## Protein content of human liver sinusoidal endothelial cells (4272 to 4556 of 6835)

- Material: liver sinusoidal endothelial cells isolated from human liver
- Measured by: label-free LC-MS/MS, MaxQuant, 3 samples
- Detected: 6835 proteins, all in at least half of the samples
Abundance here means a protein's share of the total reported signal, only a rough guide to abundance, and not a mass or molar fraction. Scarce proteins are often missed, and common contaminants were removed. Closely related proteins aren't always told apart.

| rank | gene | protein name | abundance (ppm) | detected in |
| --- | --- | --- | --- | --- |
| 4272 | TPRG1L | Tumor protein p63-regulated gene 1-like protein | 9.5 | 3/3 |
| 4273 | GABPA | GA-binding protein alpha chain | 9.5 | 3/3 |
| 4274 | IRF2BPL | Probable E3 ubiquitin-protein ligase IRF2BPL | 9.5 | 3/3 |
| 4275 | CUL9 | Cullin-9 | 9.5 | 3/3 |
| 4276 | QRSL1 | Glutamyl-tRNA(Gln) amidotransferase subunit A, mitochondrial | 9.5 | 3/3 |
| 4277 | SMAD1 | Mothers against decapentaplegic homolog 1 | 9.5 | 3/3 |
| 4278 | FXN | Frataxin, mitochondrial | 9.5 | 3/3 |
| 4279 | COQ9 | Ubiquinone biosynthesis protein COQ9, mitochondrial | 9.5 | 3/3 |
| 4280 | CLNS1A | Methylosome subunit pICln | 9.5 | 3/3 |
| 4281 | CARD8 | Caspase recruitment domain-containing protein 8 | 9.5 | 3/3 |
| 4282 | MFN2 | Mitofusin-2 | 9.5 | 3/3 |
| 4283 | PCDH1 | Protocadherin-1 | 9.4 | 3/3 |
| 4284 | TRABD | TraB domain-containing protein | 9.4 | 3/3 |
| 4285 | OGFOD1 | Prolyl 3-hydroxylase OGFOD1 | 9.4 | 3/3 |
| 4286 | RPRD2 | Regulation of nuclear pre-mRNA domain-containing protein 2 | 9.4 | 3/3 |
| 4287 | DHRS1 | Dehydrogenase/reductase SDR family member 1 | 9.4 | 3/3 |
| 4288 | STIM2 | Stromal interaction molecule 2 | 9.4 | 3/3 |
| 4289 | NSUN7 | Putative methyltransferase NSUN7 | 9.4 | 3/3 |
| 4290 | ARMC9 | LisH domain-containing protein ARMC9 | 9.4 | 3/3 |
| 4291 | GPATCH8 | G patch domain-containing protein 8 | 9.4 | 3/3 |
| 4292 | DNAJC25 | DnaJ homolog subfamily C member 25 | 9.4 | 3/3 |
| 4293 | PSME3IP1 | PSME3-interacting protein | 9.4 | 3/3 |
| 4294 | FCSK | L-fucose kinase | 9.4 | 3/3 |
| 4295 | TAF10 | Transcription initiation factor TFIID subunit 10 | 9.4 | 3/3 |
| 4296 | PACS2 | Phosphofurin acidic cluster sorting protein 2 | 9.4 | 3/3 |
| 4297 | GAN | Gigaxonin | 9.4 | 3/3 |
| 4298 | HLA-DRB1 | HLA class II histocompatibility antigen, DRB1 beta chain | 9.4 | 3/3 |
| 4299 | ME3 | NADP-dependent malic enzyme, mitochondrial | 9.3 | 3/3 |
| 4300 | UBE2C | Ubiquitin-conjugating enzyme E2 C | 9.3 | 3/3 |
| 4301 | PDXP | Chronophin | 9.3 | 3/3 |
| 4302 | ALKBH5 | RNA demethylase ALKBH5 | 9.3 | 3/3 |
| 4303 | METTL9 | Protein-L-histidine N-pros-methyltransferase | 9.3 | 3/3 |
| 4304 | STX16 | Syntaxin-16 | 9.3 | 3/3 |
| 4305 | AZGP1 | Zinc-alpha-2-glycoprotein | 9.3 | 2/3 |
| 4306 | SELENOK | Selenoprotein K | 9.3 | 3/3 |
| 4307 | AIDA | Axin interactor, dorsalization-associated protein | 9.3 | 3/3 |
| 4308 | ANKRD28 | Serine/threonine-protein phosphatase 6 regulatory ankyrin repeat subunit A | 9.3 | 3/3 |
| 4309 | SMAD3 | Mothers against decapentaplegic homolog 3 | 9.3 | 3/3 |
| 4310 | PRNP | Major prion protein | 9.3 | 3/3 |
| 4311 | NF2 | Merlin | 9.3 | 3/3 |
| 4312 | GNB1L | Guanine nucleotide-binding protein subunit beta-like protein 1 | 9.3 | 3/3 |
| 4313 | CIT | Citron Rho-interacting kinase | 9.3 | 3/3 |
| 4314 | MT-ND2 | NADH-ubiquinone oxidoreductase chain 2 | 9.2 | 3/3 |
| 4315 | IRAK4 | Interleukin-1 receptor-associated kinase 4 | 9.2 | 3/3 |
| 4316 | CHRAC1 | Chromatin accessibility complex protein 1 | 9.2 | 3/3 |
| 4317 | TRMT6 | tRNA (adenine(58)-N(1))-methyltransferase non-catalytic subunit TRM6 | 9.2 | 3/3 |
| 4318 | CARMIL1 | F-actin-uncapping protein LRRC16A | 9.2 | 3/3 |
| 4319 | IDUA | Alpha-L-iduronidase | 9.2 | 3/3 |
| 4320 | PDE6D | Retinal rod rhodopsin-sensitive cGMP 3',5'-cyclic phosphodiesterase subunit delta | 9.2 | 3/3 |
| 4321 | INTS4 | Integrator complex subunit 4 | 9.2 | 3/3 |
| 4322 | USP34 | Ubiquitin carboxyl-terminal hydrolase 34 | 9.2 | 3/3 |
| 4323 | TTC28 | Tetratricopeptide repeat protein 28 | 9.2 | 3/3 |
| 4324 | LSM8 | U6 snRNA-associated Sm-like protein LSm8 | 9.2 | 3/3 |
| 4325 | MRPS6 | Small ribosomal subunit protein bS6m | 9.2 | 3/3 |
| 4326 | CHKB | Choline/ethanolamine kinase | 9.2 | 3/3 |
| 4327 | C1D | Nuclear nucleic acid-binding protein C1D | 9.2 | 3/3 |
| 4328 | VKORC1 | Vitamin K epoxide reductase complex subunit 1 | 9.2 | 2/3 |
| 4329 | CTHRC1 | Collagen triple helix repeat-containing protein 1 | 9.2 | 2/3 |
| 4330 | MRPS33 | Small ribosomal subunit protein mS33 | 9.1 | 3/3 |
| 4331 | MYO1F | Unconventional myosin-If | 9.1 | 3/3 |
| 4332 | TBC1D8 | TBC1 domain family member 8 | 9.1 | 3/3 |
| 4333 | AAR2 | Protein AAR2 homolog | 9.1 | 3/3 |
| 4334 | TXNDC15 | Thioredoxin domain-containing protein 15 | 9.1 | 3/3 |
| 4335 | STEAP1/STEAP1B | STEAP1 protein | 9.1 | 3/3 |
| 4336 | PHF6 | PHD finger protein 6 | 9.1 | 3/3 |
| 4337 | EPHX4 | Epoxide hydrolase 4 | 9.1 | 3/3 |
| 4338 | GLMP | Glycosylated lysosomal membrane protein | 9.1 | 3/3 |
| 4339 | NHP2 | H/ACA ribonucleoprotein complex subunit 2 | 9.1 | 3/3 |
| 4340 | FAM234A | Protein FAM234A | 9 | 3/3 |
| 4341 | MED16 | Mediator of RNA polymerase II transcription subunit 16 | 9 | 3/3 |
| 4342 | RAB34 | Ras-related protein Rab-34 | 9 | 3/3 |
| 4343 | MTMR14 | Phosphatidylinositol-3,5-bisphosphate 3-phosphatase MTMR14 | 9 | 3/3 |
| 4344 | TM6SF1 | Transmembrane 6 superfamily member 1 | 9 | 3/3 |
| 4345 | C12orf57 | Protein C10 | 9 | 3/3 |
| 4346 | H3BQ15 | N-acetylglucosamine-6-phosphate deacetylase | 9 | 3/3 |
| 4347 | PREPL | Prolyl endopeptidase-like | 9 | 3/3 |
| 4348 | IRAK1 | Interleukin-1 receptor-associated kinase 1 | 9 | 3/3 |
| 4349 | MRPL24 | Large ribosomal subunit protein uL24m | 9 | 3/3 |
| 4350 | MYL9 | Myosin regulatory light polypeptide 9 | 9 | 2/3 |
| 4351 | DNASE1L3 | Deoxyribonuclease gamma | 9 | 3/3 |
| 4352 | MTMR6 | Phosphatidylinositol-3,5-bisphosphate 3-phosphatase MTMR6 | 9 | 3/3 |
| 4353 | GEMIN7 | Gem-associated protein 7 | 9 | 3/3 |
| 4354 | STARD3NL | STARD3 N-terminal-like protein | 9 | 3/3 |
| 4355 | BPHL | Serine hydrolase BPHL | 9 | 3/3 |
| 4356 | TOX4 | TOX high mobility group box family member 4 | 9 | 3/3 |
| 4357 | SLC7A2 | Cationic amino acid transporter 2 | 8.9 | 2/3 |
| 4358 | AP5Z1 | AP-5 complex subunit zeta-1 | 8.9 | 3/3 |
| 4359 | CNIH1 | Protein cornichon homolog 1 | 8.9 | 3/3 |
| 4360 | ATPAF1 | ATP synthase mitochondrial F1 complex assembly factor 1 | 8.9 | 3/3 |
| 4361 | PTER | N-acetyltaurine hydrolase | 8.9 | 3/3 |
| 4362 | PDPK1/PDPK2P | 3-phosphoinositide-dependent protein kinase 1 | 8.9 | 3/3 |
| 4363 | UXS1 | UDP-glucuronic acid decarboxylase 1 | 8.9 | 3/3 |
| 4364 | NGLY1 | Peptide-N(4)-(N-acetyl-beta-glucosaminyl)asparagine amidase | 8.9 | 3/3 |
| 4365 | VPS37A | Vacuolar protein sorting-associated protein 37A | 8.9 | 3/3 |
| 4366 | ATOX1 | Copper transport protein ATOX1 | 8.9 | 3/3 |
| 4367 | GAS2L1 | GAS2-like protein 1 | 8.9 | 3/3 |
| 4368 | MFN1 | Mitofusin-1 | 8.9 | 3/3 |
| 4369 | RCSD1 | CapZ-interacting protein | 8.9 | 3/3 |
| 4370 | PIP4P1 | Type 1 phosphatidylinositol 4,5-bisphosphate 4-phosphatase | 8.8 | 3/3 |
| 4371 | TMEM120A | Transmembrane protein 120A | 8.8 | 3/3 |
| 4372 | ZC3H13 | Zinc finger CCCH domain-containing protein 13 | 8.8 | 3/3 |
| 4373 | WDR70 | WD repeat-containing protein 70 | 8.8 | 3/3 |
| 4374 | NOM1 | Nucleolar MIF4G domain-containing protein 1 | 8.8 | 3/3 |
| 4375 | SBF2 | Myotubularin-related protein 13 | 8.8 | 3/3 |
| 4376 | HYI | Putative hydroxypyruvate isomerase | 8.8 | 3/3 |
| 4377 | PPP3CC | Serine/threonine-protein phosphatase 2B catalytic subunit gamma isoform | 8.8 | 3/3 |
| 4378 | SCARF1 | Scavenger receptor class F member 1 | 8.8 | 3/3 |
| 4379 | PIGU | GPI-anchor transamidase component PIGU | 8.8 | 3/3 |
| 4380 | THOC6 | THO complex subunit 6 | 8.8 | 3/3 |
| 4381 | PIP5K1C | Phosphatidylinositol 4-phosphate 5-kinase type-1 gamma | 8.8 | 3/3 |
| 4382 | STAU2 | Double-stranded RNA-binding protein Staufen homolog 2 | 8.8 | 3/3 |
| 4383 | COL7A1 | Collagen alpha-1(VII) chain | 8.7 | 2/3 |
| 4384 | UNC93B1 | Protein unc-93 homolog B1 | 8.7 | 3/3 |
| 4385 | SMAD4 | Mothers against decapentaplegic homolog 4 | 8.7 | 3/3 |
| 4386 | RFK | Riboflavin kinase | 8.7 | 3/3 |
| 4387 | MPI | Mannose-6-phosphate isomerase | 8.7 | 3/3 |
| 4388 | TRIM26 | Tripartite motif-containing protein 26 | 8.7 | 3/3 |
| 4389 | CENPB | Major centromere autoantigen B | 8.7 | 3/3 |
| 4390 | NGDN | Neuroguidin | 8.7 | 3/3 |
| 4391 | DCN | Decorin | 8.7 | 3/3 |
| 4392 | NOL8 | Nucleolar protein 8 | 8.7 | 3/3 |
| 4393 | ABT1 | Activator of basal transcription 1 | 8.7 | 3/3 |
| 4394 | BLM | RecQ-like DNA helicase BLM | 8.7 | 3/3 |
| 4395 | GTF2H2C/GTF2H2 | General transcription factor IIH subunit 2-like protein | 8.6 | 3/3 |
| 4396 | STAG1 | Cohesin subunit SA-1 | 8.6 | 3/3 |
| 4397 | WIPF2 | WAS/WASL-interacting protein family member 2 | 8.6 | 3/3 |
| 4398 | NCAPD3 | Condensin-2 complex subunit D3 | 8.6 | 3/3 |
| 4399 | FRG1 | Protein FRG1 | 8.6 | 3/3 |
| 4400 | MORF4L2 | Mortality factor 4-like protein 2 | 8.6 | 3/3 |
| 4401 | RABIF | Guanine nucleotide exchange factor MSS4 | 8.6 | 2/3 |
| 4402 | MAP7D3 | MAP7 domain-containing protein 3 | 8.6 | 3/3 |
| 4403 | ARSB | Arylsulfatase B | 8.6 | 3/3 |
| 4404 | COX7A1 | Cytochrome c oxidase subunit 7A1, mitochondrial | 8.6 | 2/3 |
| 4405 | VPS33B | Vacuolar protein sorting-associated protein 33B | 8.6 | 3/3 |
| 4406 | RIOX2 | Ribosomal oxygenase 2 | 8.6 | 3/3 |
| 4407 | GSTM1 | Glutathione S-transferase Mu 1 | 8.6 | 3/3 |
| 4408 | PPIG | Peptidyl-prolyl cis-trans isomerase G | 8.6 | 3/3 |
| 4409 | GTPBP6 | Putative GTP-binding protein 6 | 8.6 | 3/3 |
| 4410 | AP4M1 | AP-4 complex subunit mu-1 | 8.5 | 3/3 |
| 4411 | YIPF2 | Protein YIPF2 | 8.5 | 3/3 |
| 4412 | CCDC137 | Coiled-coil domain-containing protein 137 | 8.5 | 3/3 |
| 4413 | DMAC1 | Distal membrane-arm assembly complex protein 1 | 8.5 | 3/3 |
| 4414 | ST3GAL1 | CMP-N-acetylneuraminate-beta-galactosamide-alpha-2,3-sialyltransferase 1 | 8.5 | 3/3 |
| 4415 | VPS13A | Intermembrane lipid transfer protein VPS13A | 8.5 | 3/3 |
| 4416 | GPAT4 | Glycerol-3-phosphate acyltransferase 4 | 8.5 | 3/3 |
| 4417 | PPP1R21 | Protein phosphatase 1 regulatory subunit 21 | 8.5 | 3/3 |
| 4418 | USP25 | Ubiquitin carboxyl-terminal hydrolase 25 | 8.5 | 3/3 |
| 4419 | GTF2H3 | General transcription factor IIH subunit 3 | 8.5 | 3/3 |
| 4420 | ABR | Active breakpoint cluster region-related protein | 8.5 | 3/3 |
| 4421 | MIOS | GATOR2 complex protein MIOS | 8.5 | 3/3 |
| 4422 | PIP4P2 | Type 2 phosphatidylinositol 4,5-bisphosphate 4-phosphatase | 8.4 | 3/3 |
| 4423 | GUF1 | Translation factor GUF1, mitochondrial | 8.4 | 3/3 |
| 4424 | ERI3 | ERI1 exoribonuclease 3 | 8.4 | 3/3 |
| 4425 | XPC | DNA repair protein complementing XP-C cells | 8.4 | 3/3 |
| 4426 | ARPP19 | cAMP-regulated phosphoprotein 19 | 8.4 | 3/3 |
| 4427 | GLIPR2 | Golgi-associated plant pathogenesis-related protein 1 | 8.4 | 3/3 |
| 4428 | CDAN1 | Codanin-1 | 8.4 | 3/3 |
| 4429 | MAN2C1 | Alpha-mannosidase 2C1 | 8.4 | 3/3 |
| 4430 | CLP1 | Polyribonucleotide 5'-hydroxyl-kinase Clp1 | 8.4 | 3/3 |
| 4431 | ABHD6 | Monoacylglycerol lipase ABHD6 | 8.4 | 3/3 |
| 4432 | TMEM179B | Transmembrane protein 179B | 8.4 | 3/3 |
| 4433 | CTCF | Transcriptional repressor CTCF | 8.4 | 3/3 |
| 4434 | TIE1 | Tyrosine-protein kinase receptor Tie-1 | 8.4 | 3/3 |
| 4435 | ATG3 | Ubiquitin-like-conjugating enzyme ATG3 | 8.3 | 3/3 |
| 4436 | SETDB1 | Histone-lysine N-methyltransferase SETDB1 | 8.3 | 3/3 |
| 4437 | RBM15B | Putative RNA-binding protein 15B | 8.3 | 3/3 |
| 4438 | ACSS1 | Acetyl-coenzyme A synthetase 2-like, mitochondrial | 8.3 | 3/3 |
| 4439 | CD40 | Tumor necrosis factor receptor superfamily member 5 | 8.3 | 3/3 |
| 4440 | MORC2 | ATPase MORC2 | 8.3 | 3/3 |
| 4441 | RAF1 | RAF proto-oncogene serine/threonine-protein kinase | 8.3 | 3/3 |
| 4442 | USP36 | Ubiquitin carboxyl-terminal hydrolase 36 | 8.3 | 2/3 |
| 4443 | TTC7B | Tetratricopeptide repeat protein 7B | 8.3 | 3/3 |
| 4444 | ZCCHC8 | Zinc finger CCHC domain-containing protein 8 | 8.3 | 3/3 |
| 4445 | TASOR | Protein TASOR | 8.3 | 3/3 |
| 4446 | MIEN1 | Migration and invasion enhancer 1 | 8.3 | 3/3 |
| 4447 | CHMP4A | Charged multivesicular body protein 4a | 8.3 | 3/3 |
| 4448 | CUTA | Protein CutA | 8.3 | 3/3 |
| 4449 | CROCC | Rootletin | 8.3 | 3/3 |
| 4450 | RALBP1 | RalA-binding protein 1 | 8.3 | 3/3 |
| 4451 | GDF15 | Growth/differentiation factor 15 | 8.2 | 3/3 |
| 4452 | NDUFB7 | NADH dehydrogenase [ubiquinone] 1 beta subcomplex subunit 7 | 8.2 | 3/3 |
| 4453 | RAPGEF6 | Rap guanine nucleotide exchange factor 6 | 8.2 | 2/3 |
| 4454 | SLC50A1 | Sugar transporter SWEET1 | 8.2 | 3/3 |
| 4455 | COX15 | Heme A synthase COX15 | 8.2 | 3/3 |
| 4456 | IP6K1 | Inositol hexakisphosphate kinase 1 | 8.2 | 3/3 |
| 4457 | TBPL1 | TATA box-binding protein-like 1 | 8.2 | 3/3 |
| 4458 | SPHK1 | Sphingosine kinase 1 | 8.2 | 3/3 |
| 4459 | NDUFAF7 | Protein arginine methyltransferase NDUFAF7, mitochondrial | 8.2 | 3/3 |
| 4460 | POLR1E | DNA-directed RNA polymerase I subunit RPA49 | 8.2 | 3/3 |
| 4461 | CDK5 | Cyclin-dependent kinase 5 | 8.2 | 3/3 |
| 4462 | SP3 | Transcription factor Sp3 | 8.2 | 3/3 |
| 4463 | METTL26 | Methyltransferase-like 26 | 8.2 | 3/3 |
| 4464 | SUSD2 | Sushi domain-containing protein 2 | 8.2 | 3/3 |
| 4465 | CAMSAP2 | Calmodulin-regulated spectrin-associated protein 2 | 8.1 | 3/3 |
| 4466 | RAB11FIP1 | Rab11 family-interacting protein 1 | 8.1 | 3/3 |
| 4467 | RAB5IF/TGIF2 | GEL complex subunit OPTI | 8.1 | 3/3 |
| 4468 | TPX2 | Targeting protein for Xklp2 | 8.1 | 2/3 |
| 4469 | FADD | FAS-associated death domain protein | 8.1 | 3/3 |
| 4470 | SRGN | Serglycin | 8.1 | 3/3 |
| 4471 | POLE3 | DNA polymerase epsilon subunit 3 | 8.1 | 3/3 |
| 4472 | ANAPC4 | Anaphase-promoting complex subunit 4 | 8.1 | 3/3 |
| 4473 | TMEM41B | Transmembrane protein 41B | 8.1 | 3/3 |
| 4474 | FARP1 | FERM, ARHGEF and pleckstrin domain-containing protein 1 | 8.1 | 3/3 |
| 4475 | KDM5C | Lysine-specific demethylase 5C | 8.1 | 3/3 |
| 4476 | FCF1 | rRNA-processing protein FCF1 homolog | 8.1 | 3/3 |
| 4477 | REEP3 | Receptor expression-enhancing protein 3 | 8.1 | 3/3 |
| 4478 | RINT1 | RAD50-interacting protein 1 | 8.1 | 3/3 |
| 4479 | TMEM115 | Transmembrane protein 115 | 8.1 | 3/3 |
| 4480 | TTN | Titin | 8.1 | 3/3 |
| 4481 | CCDC51 | Mitochondrial potassium channel | 8.1 | 3/3 |
| 4482 | BUD31 | Protein BUD31 homolog | 8.1 | 3/3 |
| 4483 | PRPF38B | Pre-mRNA-splicing factor 38B | 8.1 | 3/3 |
| 4484 | LAMA2 | Laminin subunit alpha-2 | 8 | 3/3 |
| 4485 | SPC24 | Kinetochore protein Spc24 | 8 | 3/3 |
| 4486 | DDA1 | DET1- and DDB1-associated protein 1 | 8 | 3/3 |
| 4487 | GRWD1 | Glutamate-rich WD repeat-containing protein 1 | 8 | 3/3 |
| 4488 | LHFPL2 | LHFPL tetraspan subfamily member 2 protein | 8 | 3/3 |
| 4489 | CHMP2B | Charged multivesicular body protein 2b | 8 | 3/3 |
| 4490 | ADARB1 | Double-stranded RNA-specific editase 1 | 8 | 3/3 |
| 4491 | SLC38A1 | Sodium-coupled neutral amino acid symporter 1 | 8 | 3/3 |
| 4492 | EIF4EBP1 | Eukaryotic translation initiation factor 4E-binding protein 1 | 8 | 3/3 |
| 4493 | PAWR | PRKC apoptosis WT1 regulator protein | 8 | 3/3 |
| 4494 | APIP | Methylthioribulose-1-phosphate dehydratase | 8 | 3/3 |
| 4495 | C1GALT1 | Glycoprotein-N-acetylgalactosamine 3-beta-galactosyltransferase 1 | 8 | 3/3 |
| 4496 | RAB43 | Ras-related protein Rab-43 | 8 | 3/3 |
| 4497 | TRAF7 | E3 ubiquitin-protein ligase TRAF7 | 8 | 3/3 |
| 4498 | LYRM2 | LYR motif-containing protein 2 | 8 | 3/3 |
| 4499 | ELMOD2 | ELMO domain-containing protein 2 | 8 | 3/3 |
| 4500 | PISD | Phosphatidylserine decarboxylase proenzyme, mitochondrial | 8 | 3/3 |
| 4501 | SPATA20 | Spermatogenesis-associated protein 20 | 8 | 3/3 |
| 4502 | SNF8 | Vacuolar-sorting protein SNF8 | 7.9 | 3/3 |
| 4503 | TNFRSF10B | Tumor necrosis factor receptor superfamily member 10B | 7.9 | 3/3 |
| 4504 | HIKESHI | Protein Hikeshi | 7.9 | 3/3 |
| 4505 | CTIF | CBP80/20-dependent translation initiation factor | 7.9 | 3/3 |
| 4506 | GLUL | Glutamine synthetase | 7.9 | 3/3 |
| 4507 | CHM | Rab proteins geranylgeranyltransferase component A 1 | 7.9 | 3/3 |
| 4508 | TOMM34 | Mitochondrial import receptor subunit TOM34 | 7.9 | 2/3 |
| 4509 | PUS1 | Pseudouridylate synthase 1 homolog | 7.9 | 3/3 |
| 4510 | PURB | Transcriptional regulator protein Pur-beta | 7.9 | 3/3 |
| 4511 | NOTCH4 | Neurogenic locus notch homolog protein 4 | 7.9 | 3/3 |
| 4512 | TFCP2 | Alpha-globin transcription factor CP2 | 7.9 | 3/3 |
| 4513 | AKT2 | RAC-beta serine/threonine-protein kinase | 7.9 | 3/3 |
| 4514 | TMEM41A | Transmembrane protein 41A | 7.9 | 3/3 |
| 4515 | HPSE | Heparanase | 7.9 | 3/3 |
| 4516 | RMC1 | Regulator of MON1-CCZ1 complex | 7.9 | 3/3 |
| 4517 | FAM91A1 | Protein FAM91A1 | 7.9 | 3/3 |
| 4518 | TERF2IP | Telomeric repeat-binding factor 2-interacting protein 1 | 7.9 | 3/3 |
| 4519 | LEO1 | RNA polymerase-associated protein LEO1 | 7.9 | 3/3 |
| 4520 | ABCC4 | ATP-binding cassette sub-family C member 4 | 7.8 | 3/3 |
| 4521 | STX6 | Syntaxin-6 | 7.8 | 3/3 |
| 4522 | AGPAT4 | 1-acyl-sn-glycerol-3-phosphate acyltransferase delta | 7.8 | 3/3 |
| 4523 | HYCC1 | Hyccin | 7.8 | 3/3 |
| 4524 | NPM3 | Nucleoplasmin-3 | 7.8 | 3/3 |
| 4525 | RPP40 | Ribonuclease P protein subunit p40 | 7.8 | 3/3 |
| 4526 | INTS9 | Integrator complex subunit 9 | 7.8 | 3/3 |
| 4527 | KIF20A | Kinesin-like protein KIF20A | 7.8 | 2/3 |
| 4528 | CHPF | Chondroitin sulfate synthase 2 | 7.8 | 3/3 |
| 4529 | CHD3 | Chromodomain-helicase-DNA-binding protein 3 | 7.8 | 3/3 |
| 4530 | MANBAL | Protein MANBAL | 7.8 | 3/3 |
| 4531 | SUPT4H1 | Transcription elongation factor SPT4 | 7.8 | 3/3 |
| 4532 | DDHD2 | Triacylglycerol hydrolase DDHD2 | 7.8 | 3/3 |
| 4533 | UTP11 | Probable U3 small nucleolar RNA-associated protein 11 | 7.8 | 3/3 |
| 4534 | PTPMT1 | Phosphatidylglycerophosphatase and protein-tyrosine phosphatase 1 | 7.8 | 3/3 |
| 4535 | CALHM2 | Calcium homeostasis modulator protein 2 | 7.8 | 3/3 |
| 4536 | RNF14 | E3 ubiquitin-protein ligase RNF14 | 7.8 | 3/3 |
| 4537 | ADO | 2-aminoethanethiol dioxygenase | 7.7 | 3/3 |
| 4538 | BRI3 | Membrane protein BRI3 | 7.7 | 3/3 |
| 4539 | EHBP1 | EH domain-binding protein 1 | 7.7 | 3/3 |
| 4540 | KIFC1 | Kinesin-like protein KIFC1 | 7.7 | 3/3 |
| 4541 | CLN6 | Ceroid-lipofuscinosis neuronal protein 6 | 7.7 | 3/3 |
| 4542 | DHX8 | ATP-dependent RNA helicase DHX8 | 7.7 | 3/3 |
| 4543 | GOLPH3L | Golgi phosphoprotein 3-like | 7.7 | 3/3 |
| 4544 | SHFL | Shiftless antiviral inhibitor of ribosomal frameshifting protein | 7.7 | 3/3 |
| 4545 | NDE1 | Nuclear distribution protein nudE homolog 1 | 7.7 | 3/3 |
| 4546 | BNIP3L | BCL2/adenovirus E1B 19 kDa protein-interacting protein 3-like | 7.7 | 3/3 |
| 4547 | GPM6A | Neuronal membrane glycoprotein M6-a | 7.7 | 2/3 |
| 4548 | SHARPIN | Sharpin | 7.7 | 3/3 |
| 4549 | KCMF1 | E3 ubiquitin-protein ligase KCMF1 | 7.7 | 3/3 |
| 4550 | ACOT8 | Acyl-coenzyme A thioesterase 8 | 7.7 | 3/3 |
| 4551 | TSPAN4 | Tetraspanin-4 | 7.7 | 3/3 |
| 4552 | ZEB1 | Zinc finger E-box-binding homeobox 1 | 7.7 | 3/3 |
| 4553 | ABI2 | Abl interactor 2 | 7.7 | 3/3 |
| 4554 | UBA5 | Ubiquitin-like modifier-activating enzyme 5 | 7.7 | 3/3 |
| 4555 | ERCC6/PGBD3 | DNA excision repair protein ERCC-6 | 7.7 | 3/3 |
| 4556 | YRDC | Threonylcarbamoyl-AMP synthase | 7.6 | 3/3 |